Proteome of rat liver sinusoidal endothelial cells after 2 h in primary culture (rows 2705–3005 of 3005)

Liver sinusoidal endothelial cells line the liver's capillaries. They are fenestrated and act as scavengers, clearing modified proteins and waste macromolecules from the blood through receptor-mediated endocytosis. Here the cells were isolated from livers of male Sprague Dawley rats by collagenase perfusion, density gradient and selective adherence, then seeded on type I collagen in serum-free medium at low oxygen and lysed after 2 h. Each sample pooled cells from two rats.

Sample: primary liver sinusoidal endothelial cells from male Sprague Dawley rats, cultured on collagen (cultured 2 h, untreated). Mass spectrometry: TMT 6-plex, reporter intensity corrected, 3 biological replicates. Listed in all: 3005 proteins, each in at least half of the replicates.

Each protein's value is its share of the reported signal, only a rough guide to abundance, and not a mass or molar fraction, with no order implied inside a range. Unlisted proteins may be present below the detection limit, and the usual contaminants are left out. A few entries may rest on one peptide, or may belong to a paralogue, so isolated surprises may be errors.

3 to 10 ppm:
{"Symbol": "Aadat", "Description": "Kynurenine/alpha-aminoadipate aminotransferase, mitochondrial"}
{"Symbol": "Aarsd1", "Description": "Alanyl-tRNA editing protein Aarsd1"}
{"Symbol": "Abcc9", "Description": "ATP-binding cassette sub-family C member 9"}
{"Symbol": "Acot9", "Description": "Acyl-CoA thioesterase 9"}
{"Symbol": "Adam9", "Description": "ADAM metallopeptidase domain 9"}
{"Symbol": "Aldh8a1", "Description": "Aldehyde dehydrogenase 8 family, member A1"}
{"Symbol": "Alg2", "Description": "ALG2, alpha-1,3/1,6-mannosyltransferase"}
{"Symbol": "Alox5ap", "Description": "Arachidonate 5-lipoxygenase-activating protein"}
{"Symbol": "Ankrd17", "Description": "Ankyrin repeat domain 17"}
{"Symbol": "Ap3m1", "Description": "AP-3 complex subunit mu-1"}
{"Symbol": "Ap3s1", "Description": "AP complex subunit sigma"}
{"Symbol": "Arhgef12", "Description": "Rho guanine nucleotide exchange factor 12"}
{"Symbol": "Armc8", "Description": "Armadillo repeat-containing 8"}
{"Symbol": "Arpin", "Description": "Actin-related protein 2/3 complex inhibitor"}
{"Symbol": "Atg4b", "Description": "Cysteine protease ATG4B"}
{"Symbol": "Atl2", "Description": "Atlastin GTPase 2"}
{"Symbol": "Atp6ap1", "Description": "V-type proton ATPase subunit S1"}
{"Symbol": "Atp6v0a2", "Description": "V-type proton ATPase subunit a"}
{"Symbol": "Bag3", "Description": "Bcl2-associated athanogene 3"}
{"Symbol": "Bcs1l", "Description": "BCS1 homolog, ubiquinol-cytochrome c reductase complex chaperone"}
{"Symbol": "Bet1", "Description": "BET1 homolog"}
{"Symbol": "Bpnt1", "Description": "3'(2'),5'-bisphosphate nucleotidase 1"}
{"Symbol": "Btk", "Description": "Tyrosine-protein kinase"}
{"Symbol": "C1qa", "Description": "Complement C1q subcomponent subunit A"}
{"Symbol": "Cad", "Description": "Carbamoyl-phosphate synthetase 2, aspartate transcarbamylase, and dihydroorotase"}
{"Symbol": "Card6", "Description": "Caspase recruitment domain family, member 6"}
{"Symbol": "Ccdc43", "Description": "Coiled-coil domain-containing protein 43"}
{"Symbol": "Ccny", "Description": "Cyclin Y"}
{"Symbol": "Cdkn1b", "Description": "Cyclin dependent kinase inhibitor"}
{"Symbol": "Cep43", "Description": "Centrosomal protein 43"}
{"Symbol": "Ces2h", "Description": "Carboxylic ester hydrolase"}
{"Symbol": "Cfap20", "Description": "Cilia- and flagella-associated protein 20"}
{"Symbol": "Chchd4", "Description": "Mitochondrial intermembrane space import and assembly protein 40"}
{"Symbol": "Clpp", "Description": "ATP-dependent Clp protease proteolytic subunit"}
{"Symbol": "Cnih1", "Description": "Cornichon family AMPA receptor auxiliary protein 1"}
{"Symbol": "Cnot2", "Description": "CCR4-NOT transcription complex, subunit 2"}
{"Symbol": "Cnot7", "Description": "CCR4-NOT transcription complex, subunit 7"}
{"Symbol": "Cops7b", "Description": "COP9 (Constitutive photomorphogenic) homolog, subunit 7b (Arabidopsis thaliana) (Predicted), isoform CRA_b"}
{"Symbol": "Cpsf7", "Description": "Cleavage and polyadenylation specificity factor subunit 7"}
{"Symbol": "Crmp1", "Description": "Dihydropyrimidinase-related protein 1"}
{"Symbol": "Crtapl1", "Description": "Cartilage-associated protein-like 1"}
{"Symbol": "Cstf2t", "Description": "Cleavage stimulation factor subunit 2, tau variant"}
{"Symbol": "Cul2", "Description": "Cullin 2"}
{"Symbol": "Dcun1d1", "Description": "DCN1-like protein"}
{"Symbol": "Degs1", "Description": "Sphingolipid delta(4)-desaturase DES1"}
{"Symbol": "Dhrs7b", "Description": "Dehydrogenase/reductase SDR family member 7B"}
{"Symbol": "Dnajc7", "Description": "DnaJ heat shock protein family (Hsp40) member C7"}
{"Symbol": "Dnmbp", "Description": "Dynamin-binding protein"}
{"Symbol": "Edaradd", "Description": "EDAR-associated death domain"}
{"Symbol": "Edc3", "Description": "Enhancer of mRNA-decapping 3"}
{"Symbol": "Ednrb", "Description": "Endothelin receptor type B"}
{"Symbol": "Eefsec", "Description": "Eukaryotic elongation factor, selenocysteine-tRNA-specific"}
{"Symbol": "Ehbp1", "Description": "EH domain-binding protein 1"}
{"Symbol": "Elp1", "Description": "Elongator complex protein 1"}
{"Symbol": "Emc3", "Description": "ER membrane protein complex subunit 3"}
{"Symbol": "Exoc3l1", "Description": "Exocyst complex component 3-like 1"}
{"Symbol": "Fam126a", "Description": "Family with sequence similarity 126, member A"}
{"Symbol": "Fam167b", "Description": "Family with sequence similarity 167, member B"}
{"Symbol": "Fcgr2b", "Description": "Fc fragment of IgG receptor IIb"}
{"Symbol": "Fdxr", "Description": "NADPH:adrenodoxin oxidoreductase, mitochondrial"}
{"Symbol": "Fen1", "Description": "Flap endonuclease 1"}
{"Symbol": "Fip1l1", "Description": "Pre-mRNA 3'-end-processing factor FIP1"}
{"Symbol": "Fmr1", "Description": "Fragile X messenger ribonucleoprotein 1"}
{"Symbol": "Fnbp1", "Description": "Formin-binding protein 1"}
{"Symbol": "Gbf1", "Description": "Golgi brefeldin A-resistant guanine nucleotide exchange factor 1"}
{"Symbol": "Gcc2", "Description": "GRIP and coiled-coil domain-containing protein 2"}
{"Symbol": "Ghitm", "Description": "Growth hormone-inducible transmembrane protein"}
{"Symbol": "Gigyf2", "Description": "GRB10-interacting GYF protein 2"}
{"Symbol": "Gipc1", "Description": "PDZ domain-containing protein GIPC1"}
{"Symbol": "Gmppb", "Description": "GDP-mannose pyrophosphorylase B"}
{"Symbol": "Gng10", "Description": "Guanine nucleotide-binding protein subunit gamma"}
{"Symbol": "Golga7", "Description": "Golgin subfamily A member 7"}
{"Symbol": "Golgb1", "Description": "Golgi autoantigen, golgin subfamily b, macrogolgin 1, isoform CRA_c"}
{"Symbol": "Gxylt1", "Description": "Glucoside xylosyltransferase 1"}
{"Symbol": "H2bc1", "Description": "Histone H2B type 1-A"}
{"Symbol": "Hbs1l", "Description": "HBS1-like protein"}
{"Symbol": "Hist1h2af", "Description": "Histone H2A type 4"}
{"Symbol": "Hsd17b2", "Description": "Estradiol 17-beta-dehydrogenase 2"}
{"Symbol": "Huwe1", "Description": "E3 ubiquitin-protein ligase HUWE1"}
{"Symbol": "Hyi", "Description": "Putative hydroxypyruvate isomerase"}
{"Symbol": "Hykk", "Description": "Hydroxylysine kinase"}
{"Symbol": "Igbp1", "Description": "Immunoglobulin-binding protein 1"}
{"Symbol": "Ikbip", "Description": "Inhibitor of nuclear factor kappa-B kinase-interacting protein"}
{"Symbol": "Inppl1", "Description": "Phosphatidylinositol 3,4,5-trisphosphate 5-phosphatase 2"}
{"Symbol": "Itfg1", "Description": "T-cell immunomodulatory protein"}
{"Symbol": "Itpkb", "Description": "Inositol-trisphosphate 3-kinase B"}
{"Symbol": "Lamc1", "Description": "Laminin subunit gamma 1"}
{"Symbol": "Ldlrap1", "Description": "Low density lipoprotein receptor adapter protein 1"}
{"Symbol": "Lemd3", "Description": "LEM domain-containing 3"}
{"Symbol": "Leprot", "Description": "Leptin receptor gene-related protein"}
{"Symbol": "Lgalsl", "Description": "Galectin"}
{"Symbol": "Lsm1", "Description": "LSM1 homolog, U6 small nuclear RNA associated (S. cerevisiae) (Predicted)"}
{"Symbol": "Lsm7", "Description": "LSM7 homolog, U6 small nuclear RNA and mRNA degradation-associated"}
{"Symbol": "Luc7l", "Description": "LUC7-like"}
{"Symbol": "Lyar", "Description": "Cell growth-regulating nucleolar protein"}
{"Symbol": "Man1a1", "Description": "alpha-1,2-Mannosidase"}
{"Symbol": "Marco", "Description": "Macrophage receptor with collagenous structure"}
{"Symbol": "Mcl1", "Description": "Induced myeloid leukemia cell differentiation protein Mcl-1 homolog"}
{"Symbol": "Mettl26", "Description": "Methyltransferase-like 26"}
{"Symbol": "Mfap1a", "Description": "Microfibrillar-associated protein 1A"}
{"Symbol": "Mri1", "Description": "Methylthioribose-1-phosphate isomerase"}
{"Symbol": "Mtmr9", "Description": "Myotubularin-related protein 9"}
{"Symbol": "Nbn", "Description": "Nibrin"}
{"Symbol": "Ncbp2", "Description": "Nuclear cap-binding protein subunit 2"}
{"Symbol": "Nipbl", "Description": "Nipped-B protein"}
{"Symbol": "Nlrx1", "Description": "NLR family member X1"}
{"Symbol": "Nol7", "Description": "Nucleolar protein 7"}
{"Symbol": "Nosip", "Description": "Nitric oxide synthase-interacting protein"}
{"Symbol": "Nr2f2", "Description": "COUP transcription factor 2"}
{"Symbol": "Nufip2", "Description": "NUFIP2, FMR1-interacting protein 2"}
{"Symbol": "Nup160", "Description": "Nucleoporin 160"}
{"Symbol": "Nup188", "Description": "Nucleoporin 188"}
{"Symbol": "Nup37", "Description": "Nucleoporin 37"}
{"Symbol": "Nup50", "Description": "Nuclear pore complex protein Nup50"}
{"Symbol": "P3h1", "Description": "Prolyl 3-hydroxylase 1"}
{"Symbol": "Pafah1b3", "Description": "Platelet-activating factor acetylhydrolase IB subunit alpha1"}
{"Symbol": "Pals1", "Description": "Protein PALS1"}
{"Symbol": "Papss1", "Description": "3'-phosphoadenosine 5'-phosphosulfate synthase 1"}
{"Symbol": "Pcdhgc3", "Description": "Uncharacterized protein"}
{"Symbol": "Pde3a", "Description": "cGMP-inhibited 3',5'-cyclic phosphodiesterase 3A"}
{"Symbol": "Pelo", "Description": "Protein pelota homolog"}
{"Symbol": "Pik3c2a", "Description": "Phosphatidylinositol 3-kinase, C2 domain containing, alpha polypeptide (Predicted), isoform CRA_a"}
{"Symbol": "Pik3c3", "Description": "Phosphatidylinositol 3-kinase catalytic subunit type 3"}
{"Symbol": "Pik3r4", "Description": "Phosphoinositide 3-kinase regulatory subunit 4"}
{"Symbol": "Pip4k2b", "Description": "Phosphatidylinositol 5-phosphate 4-kinase type-2 beta"}
{"Symbol": "Pla2g4a", "Description": "Cytosolic phospholipase A2"}
{"Symbol": "Plscr4", "Description": "Phospholipid scramblase"}
{"Symbol": "Pnpla2", "Description": "Patatin-like phospholipase domain-containing protein 2"}
{"Symbol": "Pofut2", "Description": "Protein O-fucosyltransferase 2"}
{"Symbol": "Poglut1", "Description": "Protein O-glucosyltransferase 1"}
{"Symbol": "Polr2b", "Description": "DNA-directed RNA polymerase subunit beta"}
{"Symbol": "Ppif", "Description": "Peptidyl-prolyl cis-trans isomerase F, mitochondrial"}
{"Symbol": "Ppp1r8", "Description": "Protein phosphatase 1, regulatory (Inhibitor) subunit 8"}
{"Symbol": "Ppp4c", "Description": "Serine/threonine-protein phosphatase 4 catalytic subunit"}
{"Symbol": "Ppp4r1", "Description": "Serine/threonine-protein phosphatase 4 regulatory subunit 1"}
{"Symbol": "Prex2", "Description": "Phosphatidylinositol-3,4,5-trisphosphate-dependent Rac exchange factor 2"}
{"Symbol": "Prkab1", "Description": "5'-AMP-activated protein kinase subunit beta-1"}
{"Symbol": "Psmg2", "Description": "Proteasome assembly chaperone 2"}
{"Symbol": "Ptgr1", "Description": "Prostaglandin reductase 1"}
{"Symbol": "Ptpn11", "Description": "Tyrosine-protein phosphatase non-receptor type 11"}
{"Symbol": "Pum2", "Description": "Pumilio RNA-binding family member 2"}
{"Symbol": "PVR", "Description": "Poliovirus receptor"}
{"Symbol": "Pxk", "Description": "PX domain-containing protein kinase-like protein"}
{"Symbol": "Rab3d/Rab3a", "Description": "GTP-binding protein Rab-3D"}
{"Symbol": "Rab3gap1", "Description": "Rab3 GTPase-activating protein catalytic subunit"}
{"Symbol": "Rap2c", "Description": "RAP2C, member of RAS oncogene family"}
{"Symbol": "Rasal2", "Description": "RAS protein activator-like 2"}
{"Symbol": "Rasgrp2", "Description": "RAS guanyl-releasing protein 2"}
{"Symbol": "Rbbp5", "Description": "RB-binding protein 5, histone lysine methyltransferase complex subunit"}
{"Symbol": "Rbm42", "Description": "RNA-binding protein 42"}
{"Symbol": "Rbsn", "Description": "Rabenosyn, RAB effector"}
{"Symbol": "Rcor3", "Description": "REST corepressor 3"}
{"Symbol": "Rell1", "Description": "RELT-like 1"}
{"Symbol": "Retreg3", "Description": "Fam134c protein"}
{"Symbol": "RGD1305938", "Description": "Similar to expressed sequence AW549877 (Predicted)"}
{"Symbol": "RGD1309104", "Description": "Similar to RIKEN cDNA 1700025G04 gene"}
{"Symbol": "RGD1311805", "Description": "Similar to RIKEN cDNA 2400010D15"}
{"Symbol": "RGD1559575", "Description": "Similar to novel protein"}
{"Symbol": "Rnmt", "Description": "mRNA cap guanine-N(7) methyltransferase"}
{"Symbol": "Rp2", "Description": "Protein XRP2"}
{"Symbol": "Rrm2b", "Description": "Ribonucleotide reductase M2 B (TP53 inducible) (Predicted)"}
{"Symbol": "RT1-DMb", "Description": "Class II histocompatibility antigen, M beta 1 chain"}
{"Symbol": "Sat2", "Description": "Spermidine/spermine N1-acetyl transferase 2 (Predicted), isoform CRA_a"}
{"Symbol": "Scaf4", "Description": "SR-related and CTD-associated factor 4"}
{"Symbol": "Scyl1", "Description": "N-terminal kinase-like protein"}
{"Symbol": "Sdc1", "Description": "Syndecan-1"}
{"Symbol": "Sdc4", "Description": "Syndecan-4"}
{"Symbol": "Sel1l", "Description": "Protein sel-1 homolog 1"}
{"Symbol": "Selenom", "Description": "Selenoprotein M"}
{"Symbol": "Sh3kbp1", "Description": "SH3 domain-containing kinase-binding protein 1"}
{"Symbol": "Sh3tc1", "Description": "SH3 domain and tetratricopeptide repeats 1"}
{"Symbol": "Siglec1", "Description": "Sialic acid-binding Ig-like lectin 1"}
{"Symbol": "Sin3a", "Description": "SIN3 transcription regulator family member A"}
{"Symbol": "Skiv2l", "Description": "Ski2-like RNA helicase"}
{"Symbol": "Slc25a51", "Description": "Mitochondrial nicotinamide adenine dinucleotide transporter SLC25A51"}
{"Symbol": "Slc44a1", "Description": "Choline transporter-like protein 1"}
{"Symbol": "Slc48a1", "Description": "Heme transporter HRG1"}
{"Symbol": "Slc7a1", "Description": "High affinity cationic amino acid transporter 1"}
{"Symbol": "Slc7a5", "Description": "Large neutral amino acids transporter small subunit 1"}
{"Symbol": "Smarcb1", "Description": "SWI/SNF related, matrix associated, actin dependent regulator of chromatin, subfamily b, member 1"}
{"Symbol": "Smdt1", "Description": "Putative uncharacterized protein RGD1311310_predicted"}
{"Symbol": "Smim15", "Description": "RCG44830, isoform CRA_a"}
{"Symbol": "Sms", "Description": "Spermine synthase"}
{"Symbol": "Sp3", "Description": "Sp3 transcription factor"}
{"Symbol": "Spns1", "Description": "Protein spinster homolog 1"}
{"Symbol": "Sptlc2", "Description": "Serine palmitoyltransferase 2"}
{"Symbol": "Srek1", "Description": "Splicing regulatory glutamine/lysine-rich protein 1"}
{"Symbol": "Srp19", "Description": "Signal recognition particle 19"}
{"Symbol": "Stard5", "Description": "Similar to StAR-related protein 1-4E (Predicted), isoform CRA_a"}
{"Symbol": "Strn4", "Description": "Striatin 4"}
{"Symbol": "Stx16", "Description": "Syntaxin 16"}
{"Symbol": "Sympk", "Description": "Symplekin"}
{"Symbol": "Tanc1", "Description": "Protein TANC1"}
{"Symbol": "Tbc1d23", "Description": "TBC1 domain family, member 23"}
{"Symbol": "Tcof1", "Description": "Treacle ribosome biogenesis factor 1"}
{"Symbol": "Tecpr1", "Description": "Tectonin beta-propeller repeat-containing protein 1"}
{"Symbol": "Ten1", "Description": "TEN1 CST complex subunit"}
{"Symbol": "Tie1", "Description": "Tie1 protein"}
{"Symbol": "Tmem115", "Description": "Transmembrane protein 115"}
{"Symbol": "Tmem14c", "Description": "RCG44002, isoform CRA_a"}
{"Symbol": "Tmem214", "Description": "Transmembrane protein 214"}
{"Symbol": "Tmlhe", "Description": "Trimethyllysine dioxygenase, mitochondrial"}
{"Symbol": "Tnfaip8", "Description": "TNF alpha-induced protein 8"}
{"Symbol": "Tnfaip8l3", "Description": "TNF alpha-induced protein 8-like 3"}
{"Symbol": "Tomm22", "Description": "Mitochondrial import receptor subunit TOM22 homolog"}
{"Symbol": "Tomm6", "Description": ""}
{"Symbol": "Tomm7", "Description": "Translocase of outer mitochondrial membrane 7"}
{"Symbol": "Tprg1l", "Description": "Tumor protein p63-regulated gene 1-like protein"}
{"Symbol": "Tra2a", "Description": "Tra2a protein"}
{"Symbol": "Trappc11", "Description": "Trafficking protein particle complex 11"}
{"Symbol": "Trappc2b", "Description": "Trafficking protein particle complex subunit 2B"}
{"Symbol": "Trip12", "Description": "E3 ubiquitin-protein ligase TRIP12"}
{"Symbol": "Ttc39b", "Description": "Tetratricopeptide repeat protein 39B"}
{"Symbol": "Tubg1", "Description": "Tubulin gamma-1 chain"}
{"Symbol": "Txnrd2", "Description": "Thioredoxin reductase 2, mitochondrial"}
{"Symbol": "Uba6", "Description": "Similar to RIKEN cDNA 5730469D23 (Predicted)"}
{"Symbol": "Uba7", "Description": "Ubiquitin-activating enzyme E1-like (Predicted)"}
{"Symbol": "Ubash3b", "Description": "Ubiquitin-associated and SH3 domain-containing, B"}
{"Symbol": "Ube2l6", "Description": "Ubiquitin/ISG15-conjugating enzyme E2 L6"}
{"Symbol": "Usp15", "Description": "Ubiquitin carboxyl-terminal hydrolase 15"}
{"Symbol": "Usp19", "Description": "Ubiquitin carboxyl-terminal hydrolase 19"}
{"Symbol": "Vps33a", "Description": "Vacuolar protein sorting-associated protein 33A"}
{"Symbol": "Vps37b", "Description": "VPS37B, ESCRT-I subunit"}
{"Symbol": "Washc2", "Description": "WASH complex subunit 2"}
{"Symbol": "Wdfy3", "Description": "WD repeat and FYVE domain-containing 3"}
{"Symbol": "Wdr11", "Description": "WD repeat domain 11"}
{"Symbol": "Wdr37", "Description": "WD repeat domain 37"}
{"Symbol": "Xpot", "Description": "Exportin for tRNA"}
{"Symbol": "Zpr1", "Description": "Similar to zinc finger protein (Predicted)"}
{"Symbol": "Zranb2", "Description": "Zinc finger Ran-binding domain-containing protein 2"}

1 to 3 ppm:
{"Symbol": "A0A0G2K0X2", "Protein name": ""}
{"Symbol": "Abcd1", "Protein name": "ATP-binding cassette sub-family D member 1"}
{"Symbol": "Abhd1", "Protein name": "Protein ABHD1"}
{"Symbol": "Acbd4", "Protein name": "Acyl-CoA-binding domain-containing protein 4"}
{"Symbol": "Anapc1", "Protein name": "Anaphase promoting complex subunit 1 (Predicted)"}
{"Symbol": "Anks1a", "Protein name": "Ankyrin repeat and sterile alpha motif domain-containing 1A"}
{"Symbol": "Apool", "Protein name": "MICOS complex subunit"}
{"Symbol": "Birc6", "Protein name": "Baculoviral IAP repeat-containing 6"}
{"Symbol": "Cdc73", "Protein name": "Parafibromin"}
{"Symbol": "Cetn2", "Protein name": "Centrin 2"}
{"Symbol": "Ciao1", "Protein name": "Probable cytosolic iron-sulfur protein assembly protein CIAO1"}
{"Symbol": "Ctps1", "Protein name": "CTP synthase"}
{"Symbol": "Cxcr4", "Protein name": "C-X-C chemokine receptor type 4"}
{"Symbol": "D2hgdh", "Protein name": "D-2-hydroxyglutarate dehydrogenase, mitochondrial"}
{"Symbol": "Dennd4c", "Protein name": "DENN domain-containing 4C"}
{"Symbol": "Efl1", "Protein name": "Elongation factor-like GTPase 1"}
{"Symbol": "Enpp1", "Protein name": "Ectonucleotide pyrophosphatase/phosphodiesterase family member 1"}
{"Symbol": "Esm1", "Protein name": "Endothelial cell-specific molecule 1"}
{"Symbol": "Fam91a1", "Protein name": "Fam91a1 protein"}
{"Symbol": "Fndc3b", "Protein name": "Fibronectin type III domain-containing 3B"}
{"Symbol": "Fundc2", "Protein name": "FUN14 domain-containing 2"}
{"Symbol": "Fut11", "Protein name": "GDP-fucose protein O-fucosyltransferase 4"}
{"Symbol": "Glyr1", "Protein name": "Cytokine-like nuclear factor N-PAC"}
{"Symbol": "Golt1b", "Protein name": "Golgi transport 1B"}
{"Symbol": "Gpat4", "Protein name": "1-acylglycerol-3-phosphate O-acyltransferase 6 (Lysophosphatidic acid acyltransferase, zeta)"}
{"Symbol": "Gpd1", "Protein name": "Glycerol-3-phosphate dehydrogenase [NAD(+)], cytoplasmic"}
{"Symbol": "Grwd1", "Protein name": "Glutamate-rich WD repeat-containing protein 1"}
{"Symbol": "Hectd1", "Protein name": "HECT domain E3 ubiquitin protein ligase 1"}
{"Symbol": "Htt", "Protein name": "Huntingtin"}
{"Symbol": "Ints3", "Protein name": "Integrator complex subunit 3"}
{"Symbol": "Lage3", "Protein name": "L antigen family, member 3"}
{"Symbol": "LOC317456", "Protein name": "LRRGT00013"}
{"Symbol": "Lrrc58", "Protein name": "Leucine-rich repeat-containing 58"}
{"Symbol": "Lsamp", "Protein name": "Limbic system-associated membrane protein"}
{"Symbol": "Maip1", "Protein name": "m-AAA protease-interacting protein 1, mitochondrial"}
{"Symbol": "Mgll", "Protein name": "Monoglyceride lipase"}
{"Symbol": "Mtm1", "Protein name": "Myotubularin"}
{"Symbol": "Mtmr6", "Protein name": "Phosphatidylinositol-3,5-bisphosphate 3-phosphatase MTMR6"}
{"Symbol": "Nbas", "Protein name": "Neuroblastoma-amplified sequence"}
{"Symbol": "Neurl3", "Protein name": "E3 ubiquitin-protein ligase NEURL3"}
{"Symbol": "Nsun2", "Protein name": "NOL1/NOP2/Sun domain family, member 2 (Predicted)"}
{"Symbol": "Nup43", "Protein name": "Nucleoporin 43"}
{"Symbol": "P4ha2", "Protein name": "Prolyl 4-hydroxylase subunit alpha 2"}
{"Symbol": "Pcbd1", "Protein name": "Pterin-4-alpha-carbinolamine dehydratase"}
{"Symbol": "Pelp1", "Protein name": "Proline-, glutamic acid- and leucine-rich protein 1"}
{"Symbol": "Pmpca", "Protein name": "Mitochondrial-processing peptidase subunit alpha"}
{"Symbol": "Pnkp", "Protein name": "Polynucleotide kinase 3'-phosphatase"}
{"Symbol": "Pomp", "Protein name": "Proteasome maturation protein"}
{"Symbol": "Prkacb", "Protein name": "cAMP-dependent protein kinase catalytic subunit beta"}
{"Symbol": "Prpf38b", "Protein name": "Pre-mRNA-splicing factor 38B"}
{"Symbol": "Rexo2", "Protein name": "Oligoribonuclease, mitochondrial"}
{"Symbol": "RGD1311933", "Protein name": "Similar to RIKEN cDNA 2310057J18"}
{"Symbol": "Rin2", "Protein name": "Ras and Rab interactor 2"}
{"Symbol": "Sbf2", "Protein name": "SET-binding factor 2"}
{"Symbol": "Scrn3", "Protein name": "Secernin 3"}
{"Symbol": "Sigmar1", "Protein name": "Sigma non-opioid intracellular receptor 1"}
{"Symbol": "Slc31a2", "Protein name": "Solute carrier family 31 member 2"}
{"Symbol": "Srd5a3", "Protein name": "Polyprenal reductase"}
{"Symbol": "Sumf2", "Protein name": "Sulfatase-modifying factor 2"}
{"Symbol": "Tbce", "Protein name": "Tubulin-specific chaperone E"}
{"Symbol": "Tmem245", "Protein name": "Transmembrane protein 245"}
{"Symbol": "Tpcn1", "Protein name": "Two pore calcium channel protein 1"}
{"Symbol": "Trim3", "Protein name": "Tripartite motif-containing protein 3"}
{"Symbol": "Ttc37", "Protein name": "Tetratricopeptide repeat domain 37"}
{"Symbol": "Ube2j1", "Protein name": "Ubiquitin-conjugating enzyme E2, J1"}
{"Symbol": "Uxs1", "Protein name": "UDP-glucuronic acid decarboxylase 1"}
{"Symbol": "Zw10", "Protein name": "Centromere/kinetochore protein zw10 homolog"}

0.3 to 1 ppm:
{"Gene": "Ca4", "Protein": "Carbonic anhydrase 4"}
{"Gene": "Gnl3", "Protein": "Guanine nucleotide-binding protein-like 3"}
{"Gene": "Pias1", "Protein": "Protein inhibitor of activated STAT 1 (Predicted)"}
{"Gene": "Ythdc1", "Protein": "YTH domain-containing protein 1"}